**Slc23a2 Solute carrier family 23 member 2 in Mus musculus**

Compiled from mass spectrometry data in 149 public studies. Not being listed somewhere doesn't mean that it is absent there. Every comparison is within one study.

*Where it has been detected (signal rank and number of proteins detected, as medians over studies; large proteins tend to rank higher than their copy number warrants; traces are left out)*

- brain endothelial cells — #1100 of 5500 (3 studies, 1000 to 1700)
- cortex — #1800 of 6700 (1 study)
- IMG microglial cells — #2500 of 7700 (2 studies, 2100 to 2800)
- N9 microglia — #2600 of 6300 (1 study)
- MII oocytes — #2400 of 5200 (2 studies, 1400 to 3400)
- cerebellum — #2700 of 6500 (4 studies, 1500 to 4400)
- hippocampal neurons — #3000 of 8000 (1 study)
- cerebral cortex — #2800 of 6800 (7 studies, 1700 to 6000)
- dentate gyrus — #2300 of 4700 (1 study)
- late 2-cell embryo — #2500 of 5200 (2 studies, 1600 to 3400)
- forebrain — #3100 of 7600 (1 study)
- thalamus — #3400 of 8800 (1 study)
- granulosa cells — #2100 of 3200 (1 study)
- hypothalamus — #3100 of 7100 (3 studies, 2900 to 3500)
- cultured microglia — #3200 of 7000 (1 study)
- bone marrow-derived macrophages — #3100 of 6300 (5 studies, 2100 to 3700)
- kidney glomerulus — #3700 of 8800 (1 study)
- CLU177 cells — #2600 of 4100 (1 study)
- brain — #3200 of 6300 (20 studies, middle half 2400 to 3700)
- corpus callosum — #2900 of 5100 (2 studies, 2700 to 3100)
- hippocampus — #3300 of 6700 (11 studies, middle half 2600 to 3700)
- GT1-7 cells — #2600 of 3700 (1 study)
- prefrontal cortex — #3500 of 6200 (3 studies, 2900 to 3900)
- RAW264.7 cells — #3200 of 5100 (4 studies, 1600 to 3800)
- astrocytes — #3600 of 6100 (1 study)
- cortical astrocytes — #3800 of 6500 (1 study)
- dorsal root ganglion — #4200 of 7900 (3 studies, 2500 to 5200)
- embryonic fibroblasts — #4500 of 8800 (3 studies, 3700 to 5200)
- microglia — #3700 of 5800 (3 studies, 1000 to 4800)
- ML-1 cells — #4000 of 7000 (1 study)
- neural retina — #3800 of 6200 (2 studies, 3200 to 4500)
- lung — #4100 of 7000 (7 studies, 1400 to 5800)
- lung adenocarcinoma cells — #3700 of 5500 (1 study)
- small intestine — #3600 of 5200 (1 study)
- striatum — #4100 of 6700 (4 studies, 2800 to 5200)
- retina — #4400 of 7300 (3 studies, 1900 to 4700)
- cortical neurons — #4200 of 6500 (2 studies, 4100 to 4200)
- C2C12 cells — #4500 of 7200 (1 study)
- BV-2 cells — #4200 of 6200 (3 studies, 3800 to 4700)
- podocytes — #4600 of 7400 (1 study)
- immortalized bone marrow-derived macrophages — #4300 of 6300 (1 study)
- primary neurons — #5200 of 9200 (1 study)
- hippocampal graft (Homo sapiens with Mus musculus) — #4900 of 7600 (1 study)
- colon — #5500 of 9400 (2 studies, 5300 to 5700)
- fibroblasts — #5100 of 7900 (1 study)
- large intestine — #4900 of 7300 (1 study)
- gonadal white adipocytes — #5100 of 7600 (1 study)
- Hepa 1-6 cells — #5300 of 7800 (1 study)
- spinal cord macrophages — #5700 of 8400 (1 study)
- liver — #5900 of 8900 (3 studies, 2800 to 6900)
- MIN6 cells — #5800 of 8300 (1 study)
- kidney — #6600 of 11000 (1 study)
- glomeruli — #6400 of 9700 (1 study)

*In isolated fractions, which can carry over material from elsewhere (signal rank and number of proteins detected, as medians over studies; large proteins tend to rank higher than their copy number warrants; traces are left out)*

- M1 myeloid leukemia cells, cell surface — #120 of 800 (1 study)
- embryonic stem cells, cell surface — #280 of 1000 (1 study)
- brain, extracellular vesicles — #700 of 3700 (1 study)
- dermal microvascular endothelial cells, extracellular vesicles — #780 of 3300 (1 study)
- brain, membranes — #930 of 4300 (2 studies, 810 to 1100)

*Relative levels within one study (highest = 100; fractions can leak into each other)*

- brain 100, kidney 25, liver 13
- cultured microglia 100, BV-2 cells 40, microglia 11
- brain 100, kidney 20, liver 17
- brain 100, stomach 33, lung 30, small intestine 29, down to kidney 10

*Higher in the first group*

- LPS + IL-4 stimulation vs naive — primary B cells from mouse lymph nodes, activated in culture — quantified only in LPS + IL-4 (n=3)
- activated vs naive — primary B cells from mouse lymph nodes — quantified only in Activated control (n=3)
- anti-CD40 (40 h) vs naive — B cells purified from lymph nodes of adult C57BL/6 mice — quantified only in CD40 (n=3)
- anti-CD40 + IL-4 (40 h) vs naive — B cells purified from lymph nodes of adult C57BL/6 mice — quantified only in CD40 + IL-4 (n=3)
- anti-IgM + anti-CD40 + IL-4 (40 h) vs naive — B cells purified from lymph nodes of adult C57BL/6 mice — quantified only in IgM + CD40 + IL-4 (n=3)
- anti-IgM + IL-4 (40 h) vs naive — B cells purified from lymph nodes of adult C57BL/6 mice — quantified only in IgM + IL-4 (n=3)
- Compound 27 Elovl1 inhibitor (5 days) vs vehicle — cytoplasmic fraction of bone marrow cells from INR leukemic mice co-cultured with bone marrow endothelial cells — 2.2x (n=3)
- Compound 27 Elovl1 inhibitor (7 days) vs vehicle — membrane fraction of bone marrow cells from INR leukemic mice co-cultured with bone marrow endothelial cells — 2.4x (n=3)
- 4 weeks vs 1 week of age — brain of C57BL/6J mice — 1.6x (n=9)
- CD3/CD28 activation for 24 h vs non-stimulated, empty vector — primary CD4+ T cells from mice transduced with an empty vector — 1.8x (n=4)
- CD3/CD28 activation for 48 h vs non-stimulated, empty vector — primary CD4+ T cells from mice transduced with an empty vector — 2.1x (n=4)
- CD3/CD28 stimulation for 48 h vs not stimulated, Foxk1 knockout — CD8+ T cells from wild-type mice — 2.5x (n=4)
- Coxiella burnetii infection vs uninfected — extracellular vesicles from J774 mouse macrophage cultures — 1.7x
- liver-specific Lonp1 knockout vs wild type — liver of mice — 2.2x (n=3)
- LPS (100 ng/ml, 24 h) vs untrained — macrophages differentiated in culture from mouse Hoxb8 progenitors with M-CSF — 2.1x (n=4)
- poly(I:C) (10 µg/ml, 24 h) vs untrained — macrophages differentiated in culture from mouse Hoxb8 progenitors with M-CSF — 2.4x (n=4)
- IgE and IL-4 vs untreated — cultured primary mouse mast cells — 1.9x (n=4)
- IL-4 and IL-33 vs untreated — cultured primary mouse mast cells — 1.9x (n=4)
- IgE, IL-4 and IL-33 vs untreated — cultured primary mouse mast cells — 2x (n=4)
- osmotic stress (sucrose 450 mosm/L, 24 h) vs control medium, both mock transfected — mouse embryonic fibroblast (MEF) cells — 16x (n=5)
- osmotic stress (sucrose 450 mosm/L, 24 h) vs control medium, both Bpgm knockdown — mouse embryonic fibroblast (MEF) cells — 11x (n=5)
- cerulein-induced acute pancreatitis vs sham — pancreas of mice — 2x (n=6)
- beta-cell Vps41 knockout vs floxed control — pancreatic islets of female mice — 2.3x (n=3)
- IFN-γ activation vs resting — phagosomes isolated from RAW264.7 mouse macrophages — 2.9x (n=3)

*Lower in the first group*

- 8-cell embryo vs 4-cell embryo — mouse oocytes and preimplantation embryos — 1.8x (n=3)
- TLR9 ligand added vs none, in wild-type B cells stimulated with anti-IgM and anti-CD40 — splenic CD23+ B cells from mice, purified and stimulated in vitro — 1.7x (n=4)
- TLR9 ligand added vs none, in Rock1 knockout B cells stimulated with anti-IgM and anti-CD40 — splenic CD23+ B cells from mice, purified and stimulated in vitro — 2.1x (n=4)
- LPS plus dexamethasone vs LPS alone (24 h) — bone marrow-derived macrophages differentiated in vitro with M-CSF from C57BL/6J mice — 1.6x (n=4)
- wild-type C. rodentium-attached cells (6 dpi) vs uninfected — EpCAM+ colonic epithelial cells sorted from distal colon of C57BL/6 mice — 1.4x (n=3)
- wild-type LSD1 rescue vs Lsd1 knockout — mouse CCE embryonic stem cells — 1.4x (n=4)
- Pam3CSK4 priming then transfected Kdo2-lipid A vs untreated — immortalized bone-marrow-derived macrophages from mice — quantified only in Untreated (n=3)
- Pam3CSK4 priming then transfected lipid IVa vs untreated — immortalized bone-marrow-derived macrophages from mice — quantified only in Untreated (n=3)
- wild-type Citrobacter rodentium infection vs uninfected — intestinal epithelial cells isolated from the colon of mice — 1.4x (n=2)
- Lrrc58 knockdown vs scramble shRNA — liver of adult male C57BL/6J mice — 1.4x (n=7)
- tirapazamine-resistant subline (kept in 5 µM tirapazamine) vs parental line — mouse MH22a hepatoma cells — 1.4x (n=3)

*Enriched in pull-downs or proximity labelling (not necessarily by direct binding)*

- astrocyte TurboID endfoot pull-down vs tdTomato control pull-down, both PBS-injected — streptavidin pull-downs of biotinylated proteins from isolated cortical blood vessels of adult mice with astrocyte-specific AAV expression — quantified only in TurboID PBS (n=3)
- FZD4-BioID pull-down vs GFP-BioID pull-down — streptavidin pull-downs of V5-FZD4-BioID from mouse bEnd.3 brain endothelial cells vs streptavidin pull-downs of GFP-BioID from mouse bEnd.3 brain endothelial cells — 3.7x (n=2)
- hydroxylamine-treated vs no-hydroxylamine control, untreated cells — acyl-biotin exchange pull-downs from immortalized mouse bone marrow-derived macrophages — quantified only in untreated HA+ (n=3)
- hydroxylamine-treated vs no-hydroxylamine control, LPS-stimulated cells — acyl-biotin exchange pull-downs from immortalized mouse bone marrow-derived macrophages — quantified only in LPS HA+ (n=3)
- Anxa1-Cre APEX2 pull-down vs Cre-negative control, Lrrk2 G2019S vehicle — streptavidin pull-downs of APEX2-biotinylated proteins from the substantia nigra pars compacta of adult mice with Anxa1-Cre-targeted dopamine neurons — 5.8x (n=3)
- APEX2 labeling vs APEX2-negative control — streptavidin pull-downs from ventral midbrain of adult mice with APEX2 expressed in dopaminergic neurons — quantified only in VM APEX2 (n=4)

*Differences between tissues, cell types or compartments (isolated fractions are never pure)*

- MoVes vs large EVs — extracellular vesicles from mouse 4T1 breast cancer cells — 1.6x higher (n=3)
- brain capillary fraction vs whole brain lysate — Mus musculus — 1.7x higher (n=4)
- kidney vs brain — Mus musculus — 4x lower (n=2)
- kidney vs brain — Mus musculus — 5.1x lower (n=2)
- liver vs brain — Mus musculus — 8x lower (n=2)
- liver vs brain — Mus musculus — 5.9x lower (n=2)
- lung vs kidney — Mus musculus — quantified only in lung (n=3)
- exosomes vs parental cell lysate — Mus musculus T-cell blasts — quantified only in CD8 exosomes (n=3)

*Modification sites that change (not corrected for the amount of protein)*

- S644 phosphorylation (Q9EPR4): EPO vs untreated, wild-type JAK2 — mouse Ba/F3 pro-B cells expressing JAK2 — 3.3x lower (n=4)
- S78 phosphorylation (Q9EPR4): HBSS starvation (1 h) vs fed DMEM, in ULK1-re-expressing cells — ULK1/ULK2 double knockout mouse embryonic fibroblasts — 2.3x lower (n=5)
- S78 and/or S81 phosphorylation (Q9EPR4): Ybx1 shRNA knockdown vs non-targeting shRNA — mouse Ba/F3 pro-B cells expressing JAK2 V617F — 2x higher (n=4)
- S81 phosphorylation (Q9EPR4): JAK2 V617F vs wild-type JAK2, both untreated — mouse Ba/F3 pro-B cells expressing JAK2 — quantified only in V617F untreated (n=4)
- T647 phosphorylation (Q9EPR4): JAK2 V617F vs wild-type JAK2, both untreated — mouse Ba/F3 pro-B cells expressing JAK2 — quantified only in WT untreated (n=4)
- T75 phosphorylation (Q9EPR4): insulin (100 nM, 10 min) vs no insulin, in control cells — mouse 3T3-L1 adipocytes differentiated in culture — 4.6x lower (n=6)